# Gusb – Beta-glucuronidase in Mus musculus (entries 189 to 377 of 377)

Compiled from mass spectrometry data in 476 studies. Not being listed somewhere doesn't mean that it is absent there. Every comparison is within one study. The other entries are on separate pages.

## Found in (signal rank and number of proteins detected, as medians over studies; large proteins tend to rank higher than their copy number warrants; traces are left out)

posterior presomitic mesoderm — no. 3200 of 7400 (1 study)
mesangial cells — no. 2200 of 3500 (1 study)
embryonic stem cells — no. 3200 of 7000 (6 studies, 1500 to 4000)
anterior presomitic mesoderm — no. 3300 of 7500 (1 study)
paw skin — no. 3200 of 6900 (2 studies, 3100 to 3300)
spermatogonia — no. 3000 of 5900 (2 studies)
AML12 cells — no. 3000 of 5800 (2 studies, 2000 to 4000)
aorta — no. 2800 of 4800 (1 study)
blood progenitor cells — no. 3600 of 8300 (1 study)
testis — no. 3800 of 8900 (2 studies, 3700 to 4000)
diaphragm — no. 3200 of 6100 (1 study)
MEF cells — no. 3000 of 5100 (1 study)
retina — no. 3600 of 7300 (1 study)
NIH-3T3 cells — no. 3000 of 4900 (3 studies, 1400 to 3200)
glomerulus — no. 3400 of 6200 (2 studies, 2400 to 4500)
spleen B cells — no. 3400 of 5900 (2 studies, 3200 to 3500)
prefrontal cortex — no. 3500 of 6300 (2 studies, 2800 to 4200)
heart — no. 3500 of 6500 (3 studies, 2200 to 3600)
B16-F10 cells — no. 3800 of 7400 (1 study)
small intestine — no. 3200 of 5200 (1 study)
left atrium — no. 3200 of 5300 (2 studies, 3200 to 3300)
dorsal root ganglion — no. 4000 of 7900 (3 studies, 2200 to 4500)
activated splenocytes — no. 3200 of 5000 (1 study)
pancreas — no. 3900 of 7400 (2 studies, 3900 to 4000)
right atrium — no. 3500 of 5500 (2 studies, 3200 to 3800)
hypothalamus — no. 3800 of 6200 (2 studies, 3400 to 4200)
Hepa 1-6 cells — no. 3800 of 6100 (2 studies, 3100 to 4500)
embryo — no. 3700 of 5700 (1 study)
midbrain — no. 3500 of 5100 (1 study)
head — no. 3700 of 5800 (1 study)
gastruloids — no. 3700 of 5500 (1 study)
C2C12 cells — no. 4200 of 7200 (1 study)
hippocampal neurons — no. 4200 of 7300 (2 studies, 3100 to 5400)
CGR8 cells — no. 3900 of 6000 (1 study)
cerebral cortex — no. 4300 of 7100 (4 studies, 2200 to 5400)
hippocampus — no. 4500 of 7000 (4 studies, 2300 to 5000)
ML-1 cells — no. 4600 of 7000 (1 study)
striatum — no. 5200 of 8800 (1 study)
brain — no. 4800 of 7400 (9 studies, middle half 3500 to 5000)
mammary xenograft tumor (Homo sapiens with Mus musculus) — no. 5700 of 8300 (1 study)

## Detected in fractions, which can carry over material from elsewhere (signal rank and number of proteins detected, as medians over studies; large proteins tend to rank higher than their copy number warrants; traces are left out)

spleen macrophages, culture medium — no. 10 of 280 (1 study)
bone marrow-derived macrophages, culture medium — no. 55 of 1200 (1 study)
RAW264.7 cells, culture medium — no. 57 of 680 (1 study)
brain endothelial cells, culture medium — no. 100 of 2000 (1 study)
brain endothelial cells, extracellular vesicles — no. 200 of 4900 (1 study)
splenic dendritic cells, intracellular compartment — no. 120 of 1500 (1 study)
T-cell blasts, T-cell immunological synaptosomes — no. 190 of 3300 (1 study)
bone marrow-derived macrophages, extracellular vesicles — no. 100 of 830 (1 study)
8661 pancreatic cancer cells, culture medium — no. 180 of 2600 (1 study)
mast cells, secretome — no. 68 of 340 (1 study)
cancer-associated fibroblasts, culture medium — no. 230 of 3400 (1 study)
gonadal white adipocytes, culture medium — no. 340 of 6900 (1 study)
9091 pancreatic cancer cells, culture medium — no. 230 of 2700 (1 study)
bone marrow-derived macrophages, phagosomes — no. 200 of 2100 (1 study)
MC38 cells, culture medium — no. 190 of 1800 (1 study)
dermal microvascular endothelial cells, extracellular vesicles — no. 260 of 3300 (1 study)
bone marrow, membranes — no. 500 of 8500 (1 study)
mesothelial cells, membranes — no. 460 of 6000 (1 study)
MC3T3-E1 cells, matrix vesicles — no. 290 of 1600 (1 study)
bone marrow neutrophils, neutrophil extracellular traps — no. 540 of 4600 (1 study)
RAW264.7 cells, extracellular vesicles — no. 260 of 930 (1 study)
reprogrammed hepatocytes, culture medium — no. 340 of 1700 (1 study)
bone marrow c-Kit+ cells, culture medium — no. 290 of 1000 (1 study)
astrocytes, culture medium — no. 550 of 3400 (1 study)
MH-S cells, extracellular vesicles — no. 630 of 4300 (1 study)
bone marrow, cytoplasm — no. 880 of 7300 (1 study)
liver, mitochondria — no. 560 of 2700 (1 study)
T-cell blasts, exosomes — no. 600 of 3100 (1 study)
small intestinal epithelial cells, cytosol — no. 770 of 4900 (1 study)
primary hepatocytes, insoluble fraction — no. 600 of 2200 (1 study)
small intestinal epithelial cells, membranes — no. 1100 of 6400 (1 study)
brown adipose tissue, mitochondria — no. 900 of 4300 (1 study)
embryonic fibroblasts, membranes — no. 930 of 3700 (1 study)
bone marrow neutrophils, neutrophil extracellular traps (Mus musculus with SFTS virus) — no. 990 of 4200 (1 study)
hepatic stellate cells, cytosol — no. 900 of 3100 (1 study)
liver, cytoplasm — no. 1300 of 6600 (1 study)
liver, post-nuclear supernatant — no. 1100 of 3800 (1 study)
brain microvessels, microvascular fragments — no. 2200 of 9100 (1 study)

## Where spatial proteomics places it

lysosome — E14TG2a cells
nucleus (UniProt gives lysosome and endoplasmic reticulum) — liver

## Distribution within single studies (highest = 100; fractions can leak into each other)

liver 100, kidney 44, brain 29
lung 100, spleen 17, kidney 6, thymus 5
cultured microglia 100, BV-2 cells 26, microglia 7
kidney 100, liver 97, brain 51
liver 100, spleen 92, kidney 86, bone marrow 81, down to brain 17
paw skin 100, sciatic nerve 74, dorsal root ganglion 68, dorsal spinal cord 42
fractions of 4T1 cells: motile vesicles 100, 2800 g pellet 9, blebbisomes 5, large extracellular vesicles 3, down to small extracellular vesicles 3

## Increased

high-fat diet vs normal chow diet, in aorta arch of adult male Ldlr-/- mice: 13-fold (n=5)
high-fat diet vs regular chow diet, 6 months, in aorta of Ldlr-deficient mice: quantified only in HFD 6 months (n=4)
angiotensin II infusion vs no angiotensin II, in control mice, in whole aorta of Srf-floxed mice treated with tamoxifen: quantified only in Control AngII (n=6)
activated vs naive, in primary B cells from mouse lymph nodes: 3.6-fold (n=3)
LPS and IL-4 (24 h) vs naive, in CD19+ B cells sorted from lymph nodes of adult C57BL/6 mice: 1.6-fold (n=3)
anti-CD40 (40 h) vs naive, in B cells purified from lymph nodes of adult C57BL/6 mice: 1.7-fold (n=3)
anti-CD40 + IL-4 (40 h) vs naive, in B cells purified from lymph nodes of adult C57BL/6 mice: 2.6-fold (n=3)
anti-IgM (40 h) vs naive, in B cells purified from lymph nodes of adult C57BL/6 mice: 5.3-fold (n=3)
anti-IgM + anti-CD40 (40 h) vs naive, in B cells purified from lymph nodes of adult C57BL/6 mice: 4.5-fold (n=3); this study has 2 more such comparisons
FOXO inhibitor vs none, both under mTOR inhibitor for 5 days, in single pre-implantation mouse embryos: 2-fold (n=4)
FOXO inhibitor vs none, both with L-carnitine under mTOR inhibitor for 5 days, in single pre-implantation mouse embryos: 1.7-fold (n=5)
CD3/CD28 activation for 48 h vs non-stimulated, empty vector, in primary CD4+ T cells from mice transduced with an empty vector: 1.6-fold (n=4)
epithelial Dhps deletion vs floxed control, both infected with Citrobacter rodentium, in isolated colonic epithelial cells of mice: 3.3-fold (n=3)
lysolecithin lesion at 7 dpi vs no injection, in corpus callosum of mice: 3.3-fold (n=4)
lysolecithin lesion at 14 dpi vs no injection, in corpus callosum of mice: 1.8-fold (n=5)
CYLD-deficient vs wild-type, day 3 of reprogramming, in mouse embryonic fibroblasts and early iPSC colonies during reprogramming with Yamanaka factors: 1.7-fold (n=3)
Yamanaka factor induction (i4F-NES) vs control, in cortex of E15.5 mouse embryos: 4.2-fold (n=4)
Dmxl1 and Dmxl2 double knockout vs control sgRNA, in conditioned Opti-MEM medium (secretome) of doxycycline-induced Cas9 mouse embryonic fibroblasts: 20-fold (n=5)
Lsd1 knockout vs wild type, in mouse CCE embryonic stem cells: 1.5-fold (n=4)
8 weeks high-fat diet vs 8 weeks regular chow, in epididymal visceral white adipose tissue of mice: 7.5-fold (n=5)
4 weeks high-fat diet then 4 weeks chow vs 8 weeks regular chow, in epididymal visceral white adipose tissue of mice: 16-fold (n=5)
72 h vs 0 h, in mouse embryonic stem cell-derived gastruloids: 2.2-fold (n=3)
96 h vs 0 h, in mouse embryonic stem cell-derived gastruloids: 1.9-fold (n=3)
120 h vs 0 h, in mouse embryonic stem cell-derived gastruloids: 2.2-fold (n=3)
48 h vs 0 h, in mouse embryonic stem cell-derived gastruloids: 1.7-fold (n=3)
medium from Atg7 knockout adipocytes vs medium from wild type adipocytes, both on high-fat diet, in medium conditioned for 24 h by gonadal white adipose tissue adipocytes from high-fat-diet-fed mice: 2.1-fold (n=4)
TGFB1 vs untreated, in wild-type hepatocytes, in conditioned medium (secretome) of cultured wild-type mouse hepatocytes: 1.6-fold (n=4)
day 4 neutrophils vs day 0 progenitors, control cells, in neutrophils differentiated from mouse Hoxb8 cells for 4 days vs mouse Hoxb8 cell-derived progenitors, before differentiation: 2.3-fold (n=3)
extracellular lipid IVa vs extracellular Kdo2-lipid A (1 ng/mL, 24 h), in immortalized bone-marrow-derived macrophages from mice: 4.9-fold (n=3)
liver-specific Uox knockout vs control, in kidney of mice with hepatocyte-specific Uox deletion and control mice: 1.7-fold (n=6)
Apc/Smad4 intestinal cancer cachexia vs wild-type littermates, females, in liver of C57BL/6N-background mice: 1.4-fold (n=2)
high-fat diet vs regular chow diet, 6 months, in liver of Ldlr-deficient mice: 1.6-fold (n=6)
bleomycin-induced fibrosis at day 28 vs healthy day 0, in lung tissue of mice: 2-fold (n=4)
bleomycin vs saline, in Vcan heterozygous mice, in lung tissue of mice: 4.7-fold (n=3)
bleomycin (21 days) vs PBS, in wild type, in lung of adult C57BL/6J mice: 1.4-fold (n=3)
32 °C vs 37 °C, both in 350 mOsm/l medium, in quiescent primary lung fibroblasts from mice, grown to confluence in culture: 1.5-fold (n=2)
IgE, IL-4 and IL-33 vs untreated, in cultured primary mouse mast cells: 1.6-fold (n=4)
APP NL-G-F knock-in vs wild type, 12 months old, in CD11b-positive microglia isolated from cerebrum of mice: 2.1-fold (n=3)
Cln3Δex7/8 homozygous vs control, at 3 months of age, in acutely isolated (CD11b MACS) microglia from mice: 1.6-fold (n=5)
Cln3Δex7/8 homozygous vs control, at 12 months of age, in acutely isolated (CD11b MACS) microglia from mice: 2-fold (n=4)
24 h activation with anti-CD3/CD28 vs resting, young mice, in naive CD4+ T cells purified from spleens of mice: 2.3-fold (n=3)
cerulein-induced acute pancreatitis vs sham, in pancreas of mice: 1.6-fold (n=6)
beta-cell Vps41 knockout vs floxed control, in pancreatic islets of female mice: 2.1-fold (n=3)
spared nerve injury vs sham surgery, 14 days after, in sciatic nerve of 4-week-old male mice: 1.6-fold (n=6)
imiquimod with vehicle gel vs vehicle gel only, in back skin of adult mice: 1.6-fold (n=6)
smooth muscle-specific LRP1 knockout vs wild type, in superior mesenteric artery of 14-week-old mice: 11-fold (n=4)
human aromatase overexpression (AROM+) vs wild type, in testis of 11-month-old male mice: 10-fold (n=3)
2 weeks of hormone pellet vs before treatment, in urine of mice: 7.1-fold (n=8)
4 weeks of hormone pellet vs before treatment, in urine of mice: 6.2-fold (n=8)
8 weeks of hormone pellet vs before treatment, in urine of mice: 34-fold (n=8)
high-fat diet vs control diet, in visceral white adipose tissue of adult male C57BL/6 mice: 2.1-fold (n=6)

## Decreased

trametinib plus nintedanib (3 days) vs untreated, in secreted proteins in concentrated culture supernatant of mouse 9091 pancreatic cancer cells: 2.2-fold (n=3)
MYCi361 vs untreated, both activated, in primary B cells from mouse lymph nodes: 2.7-fold (n=3)
24 h of epiblast-like cell induction vs untreated, in mouse embryonic stem cells (E14TG2a) differentiated towards epiblast-like cells: 1.5-fold (n=4)
wild-type LSD1 rescue vs Lsd1 knockout, in mouse CCE embryonic stem cells: 1.5-fold (n=4)
catalytic-mutant LSD1 (A540E/K662A) rescue vs Lsd1 knockout, in mouse CCE embryonic stem cells: 1.4-fold (n=4)
CCDC134 knockout vs control sgRen, in Hoxb8-immortalized myeloid progenitors from C57BL/6 mice differentiated into macrophages in culture: 1.5-fold (n=4)
extracellular Kdo2-lipid A (1 ng/mL, 24 h) vs untreated, in immortalized bone-marrow-derived macrophages from mice: 6.2-fold (n=3)
Pam3CSK4 priming then transfected Kdo2-lipid A vs untreated, in immortalized bone-marrow-derived macrophages from mice: 3.9-fold (n=3)
LPS (6 h) vs untreated, in immortalized mouse macrophages (wild type): 1.6-fold (n=3)
LPS (24 h) vs untreated, in MARCKS knockout cells, in immortalized mouse macrophages with CRISPR MARCKS knockout: 1.7-fold (n=3)
4 weeks vs 1 week of age, in kidney of C57BL/6J mice: 1.7-fold (n=10)
Slc33a1 knockout with empty vector vs Slc33a1 cDNA add-back, in Slc33a1 knockout KPK mouse lung cancer cells: 1.6-fold (n=3)
postnatal day 30 vs postnatal day 1, wild type, in whole lenses of postnatal day 30 C57BL/6J mice vs whole lenses of postnatal day 1 C57BL/6J mice: 1.4-fold (n=3)
DEN-induced tumor vs saline-treated liver, in mitochondria isolated from liver of adult C3H/HeJ mice: 1.7-fold (n=8)
CGI-58 ASO vs control ASO, both on CDAHFD, in liver of mice fed a choline-deficient, L-amino acid-defined, high-fat diet: 1.6-fold (n=6)
high-fat diet vs normal chow diet, in liver of adult male C57BL/6J mice: 2-fold (n=2)
Ba-EVs (periodontitis model) vs control EVs, in extracellular vesicles from mouse macrophage cultures: 1.3-fold (n=3)
Ndufs4 knockout vs non-targeting control, in allograft tumors of mouse melanoma cells grown in C57BL/6 mice: 1.4-fold (n=4)
monocytic MDSC vs TAM, in purified monocytic myeloid-derived suppressor cells differentiated ex vivo from bone marrow of C57BL/6 mice vs ex vivo differentiated bone marrow-derived myeloid cells of C57BL/6 mice cultured in B16F0-MCSF conditioned medium: 4.3-fold (n=3)

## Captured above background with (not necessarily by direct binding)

LysoTag lysosome IP vs mock IP, wild-type VPS35, in anti-HA pull-downs from immortalized mouse embryonic fibroblasts: 40-fold (n=6)
LysoTag lysosome IP vs mock IP, VPS35 D620N, in anti-HA pull-downs from immortalized mouse embryonic fibroblasts: 56-fold (n=6)
LysoTag lysosome IP vs mock IP, in anti-HA pull-downs from homozygous VPS35 D620N knock-in mouse embryonic fibroblasts: 21-fold (n=6)
TMEM192-3xHA Lyso-IP vs TMEM192-2xFlag control IP, in lysosomal immunoprecipitates from doxycycline-inducible Cas9 mouse embryonic fibroblasts expressing TMEM192 tags: 5.1-fold (n=4)
HRP-coated E. coli phagosome labeling vs unlabeled E. coli control, in phagosome lumen proximity-labeling pull-downs from immortalized mouse bone marrow-derived macrophages: 12-fold (n=3)
LysoTag (L+) lysosome IP vs control (L-) IP, in lysosome immunoprecipitates from liver of adult mice: 120-fold (n=3)
biotin added vs no biotin, after yeast cell uptake, in streptavidin pull-downs from mouse MuTuDC dendritic cells expressing TurboID-IRAP: quantified only in with biotin (n=4)
TMEM192-3xHA anti-HA LysoIP vs untagged background, cells without human APOE, in anti-HA lysosome immunoprecipitates from mouse Neuro-2a neuroblastoma cells: 53-fold (n=3)
TMEM192-3xHA anti-HA LysoIP vs untagged background, cells expressing human APOE3, in anti-HA lysosome immunoprecipitates from mouse Neuro-2a neuroblastoma cells: 35-fold (n=3)
TMEM192-3xHA anti-HA LysoIP vs untagged background, cells expressing human APOE4, in anti-HA lysosome immunoprecipitates from mouse Neuro-2a neuroblastoma cells: 58-fold (n=3)

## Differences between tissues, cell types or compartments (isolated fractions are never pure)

MoVes vs small EVs, in extracellular vesicles from mouse 4T1 breast cancer cells: 42-fold higher (n=3)
MoVes vs large EVs, in extracellular vesicles from mouse 4T1 breast cancer cells: 30-fold higher (n=3)
brain capillary fraction vs whole brain lysate, in Mus musculus: 5.2-fold higher (n=4)
isolated brain endothelial cells vs full brain tissue, in Mus musculus: 6.7-fold higher (n=4)
cTECs vs mTECs, in Mus musculus: 2.6-fold lower (n=3)
RFP-positive vs reporter-negative cells, in FACS-sorted cells from mouse embryonic stem cell-derived gastruloids: 1.8-fold higher (n=3)
kidney vs brain, in Mus musculus: 1.5-fold higher (n=2)
kidney vs brain, in Mus musculus: 1.9-fold higher (n=2)
kidney vs liver, ZT10, in Mus musculus nuclear extract: 1.7-fold lower (n=3)
left atrium vs left ventricle, in heart tissue of mice: 2-fold higher (n=3)
lobule layer 8 vs lobule layer 1, in hepatocytes sorted by CD73 and E-cadherin from mouse liver: 2-fold higher (n=5)
liver vs brain, in Mus musculus: 3.5-fold higher (n=2)
liver vs brain, in Mus musculus: 1.9-fold higher (n=2)
lung vs kidney, in Mus musculus: 16-fold higher (n=3)
lung vs liver, ZT10, in Mus musculus nuclear extract: 2.2-fold lower (n=3)
mesangial cells vs endothelial cells, in Mus musculus: 2.1-fold higher (n=5)
pDC vs cDC1, in Mus musculus: 8.3-fold lower (n=4)
podocytes vs endothelial cells, in Mus musculus: 1.8-fold higher (n=5)
preCFU-E vs preMegE, both wild type, in Mus musculus: 1.8-fold lower (n=3)
TIS vs parental cell lysate, in Mus musculus T-cell blasts: 5.3-fold higher (n=3)
exosomes vs parental cell lysate, in Mus musculus T-cell blasts: 2.2-fold higher (n=3)
thymus vs spleen, in Mus musculus: 3.5-fold lower (n=3)